Protein changes in legumain-knockout mouse colon with DSS-induced acute colitis

Legumain-deficient C57BL/6 mice drank water with 3% dextran sulfate sodium (DSS) for six days, and their whole colons were compared with those of knockout mice on plain water. Legumain is a lysosomal asparaginyl endopeptidase, and DSS causes acute colitis by damaging the colonic epithelium.

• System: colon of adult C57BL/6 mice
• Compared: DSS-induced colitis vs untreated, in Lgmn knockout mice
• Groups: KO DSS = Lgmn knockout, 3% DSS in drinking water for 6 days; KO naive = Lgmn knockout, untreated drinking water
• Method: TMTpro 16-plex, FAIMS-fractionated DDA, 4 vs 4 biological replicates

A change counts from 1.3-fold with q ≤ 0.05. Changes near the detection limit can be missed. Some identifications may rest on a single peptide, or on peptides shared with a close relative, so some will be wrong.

Of 3676 proteins compared, 65 were higher and 13 lower in “KO DSS” than in “KO naive”.

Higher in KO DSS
P07361: 15×, 4/4 agree; O35744: 7.6×, 4/4 agree; Q03734: 7×, 4/4 agree; P08071: 6.1×, 4/4 agree; Q91WP6: 4.6×, 4/4 agree; P35230: 4.2×, 4/4 agree; Q8VCM7: 3.2×, 4/4 agree; Q60590: 2.9×, 4/4 agree; E9PV24-2: 2.6×, 4/4 agree; Q61646: 2.5×, 4/4 agree; Q8K0E8: 2.4×, 4/4 agree; Q61878: 2.4×, 4/4 agree; Q06770: 2.4×, 4/4 agree; P12246: 2.3×, 4/4 agree; P28776: 2.3×, 4/4 agree; Q8R121-2: 2.3×, 4/4 agree; A6X935-2: 2.3×, 4/4 agree; P35821: 2.2×, 4/4 agree; O08677-2: 2.1×, 4/4 agree; P14847: 2.1×, 4/4 agree; Q06890: 2.1×, 4/4 agree; P49290: 2.1×, 4/4 agree.
Q91X72: 2.1×, 4/4 agree; Q61838: 2×, 4/4 agree; P29699: 2×, 4/4 agree; P01027: 2×, 4/4 agree; Q61247: 1.9×, 4/4 agree; P09242: 1.8×, 4/4 agree; P39654: 1.8×, 4/4 agree; Q9QXC1: 1.8×, 4/4 agree; Q9R111: 1.8×, 4/4 agree; O89053: 1.7×, 4/4 agree; Q8K1T1: 1.7×, 4/4 agree; P04186: 1.7×, 4/4 agree; Q2VLH6-2: 1.7×, 4/4 agree; P22599: 1.7×, 4/4 agree; Q8BH61: 1.7×, 4/4 agree; P01029: 1.6×, 4/4 agree; Q62433: 1.6×, 4/4 agree; Q61147: 1.6×, 4/4 agree; P10605: 1.6×, 4/4 agree; Q61129: 1.6×, 4/4 agree; P20918: 1.5×, 4/4 agree; P08101-2: 1.5×, 4/4 agree.
P31809-3: 1.5×, 4/4 agree; Q05144: 1.5×, 4/4 agree; Q80X19-2: 1.5×, 4/4 agree; P26339: 1.5×, 4/4 agree; Q9WUU7: 1.5×, 4/4 agree; O08528: 1.4×, 4/4 agree; Q9QXN0-3: 1.4×, 4/4 agree; P39061-1: 1.4×, 4/4 agree; P06800-5: 1.4×, 4/4 agree; P97821: 1.4×, 4/4 agree; O70370: 1.4×, 4/4 agree; Q00519: 1.4×, 4/4 agree; Q61704: 1.4×, 4/4 agree; Q00897: 1.4×, 4/4 agree; Q9JL27: 1.4×, 4/4 agree; P62911: 1.3×, 4/4 agree; P21614: 1.3×, 4/4 agree; P01899: 1.3×, 4/4 agree; Q8CI51: 1.3×, 4/4 agree; P42567: 1.3×, 4/4 agree; P42225: 1.3×, 4/4 agree.

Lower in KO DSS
Q8VDC0: 5.6×, 4/4 agree; Q91YP3: 2×, 4/4 agree; Q9Z1T2: 1.9×, 4/4 agree; P06797: 1.5×, 4/4 agree; Q3UPH1: 1.5×, 4/4 agree; P55050: 1.5×, 4/4 agree; Q99KD5: 1.5×, 4/4 agree; P45376: 1.5×, 4/4 agree; Q8R0F6-2: 1.5×, 4/4 agree; O09161: 1.5×, 4/4 agree; P50608: 1.4×, 4/4 agree.
Q91Y97: 1.4×, 4/4 agree; Q68FL4: 1.3×, 4/4 agree.

Acute-phase plasma proteins lead the increase, above all orosomucoid 2, together with orosomucoid 1, Serpina3 family inhibitors, haptoglobin, fibrinogen chains and C-reactive protein. Inflammatory and antimicrobial proteins such as Ym1, lactoferrin and Reg3b also rise. The whole-tissue samples include infiltrating immune cells and leaked plasma, so part of the shift reflects changed tissue composition.